Pseudomonas putida glnK Activator of NRII(GlnL/NtrB) phosphatase

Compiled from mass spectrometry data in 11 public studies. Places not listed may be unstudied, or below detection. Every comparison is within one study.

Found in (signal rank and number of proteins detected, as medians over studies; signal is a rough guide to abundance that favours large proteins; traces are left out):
  cultured cells — no. 180 of 2100 (10 studies, middle half 160 to 290)

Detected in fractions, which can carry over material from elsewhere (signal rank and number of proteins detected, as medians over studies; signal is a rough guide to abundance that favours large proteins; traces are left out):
  cultured cells, membranes — no. 150 of 2400 (1 study)

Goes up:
  isoprenol vs no isoprenol, in Pseudomonas putida KT2440 strain HGL0496 cultured in M9 glucose medium: 1.6× (n=3)
  isoprenol vs no isoprenol, in Pseudomonas putida KT2440 strain HGL0640 cultured in M9 glucose medium: 2.4× (n=3)

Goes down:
  2-aminoethylphosphonate as sole phosphorus source vs low phosphate, in membrane-enriched fraction of cultured Pseudomonas putida BIRD-1 ΔaepXVW mutant cells: 7.9× (n=3)
  0.5 uM PQQ vs DMSO, start-phase culture, in Pseudomonas putida KT2440 cells: 2.3× (n=4)
  50 uM PQQ vs DMSO, start-phase culture, in Pseudomonas putida KT2440 cells: 3.3× (n=4)

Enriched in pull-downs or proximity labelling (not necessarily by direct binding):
  PQQ6 probe vs native PQQ, in Pseudomonas putida KT2440 cells labeled in situ and enriched on streptavidin: 2.2× (n=4)
  PQQ4 probe vs native PQQ, in Pseudomonas putida KT2440 cells labeled in situ and enriched on streptavidin: 2.7× (n=4)